Felis catus M3W8Q7 – glutamate dehydrogenase

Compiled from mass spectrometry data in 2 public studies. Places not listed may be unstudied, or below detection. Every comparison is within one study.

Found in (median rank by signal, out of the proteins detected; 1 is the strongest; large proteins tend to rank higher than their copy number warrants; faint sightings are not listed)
adipose tissue  #38 of 350 (1 study)
oocytes  #280 of 3200 (1 study)
connective tissue  #410 of 1800 (1 study)
skeletal muscle  #510 of 2100 (1 study)